CELE_F11D5.1 PH domain-containing protein in Caenorhabditis elegans

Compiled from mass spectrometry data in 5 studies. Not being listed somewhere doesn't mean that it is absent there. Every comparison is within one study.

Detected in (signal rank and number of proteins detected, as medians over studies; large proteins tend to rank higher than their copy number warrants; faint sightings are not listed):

- whole animal | #2300 of 6000 (1 study)
- young adult | #3600 of 5400 (1 study)

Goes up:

- whole adult C. elegans worms | day 5 vs day 1 of adulthood, wild type | 1.7× (n=4)
- whole wild-type Caenorhabditis elegans worms grown on E. coli | metformin (100 mM) vs untreated, in wild-type worms | 1.5× (n=3)

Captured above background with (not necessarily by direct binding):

- antiserum co-immunoprecipitations from lysate of mixed-stage Caenorhabditis elegans worms | Hsp16.2 pull-down vs pre-immune serum control, at 20 °C | quantified only in Hsp16.2 20 °C (n=3)
- antiserum co-immunoprecipitations from lysate of mixed-stage Caenorhabditis elegans worms | Hsp16.2 pull-down vs pre-immune serum control, at 37 °C | quantified only in Hsp16.2 37 °C (n=3)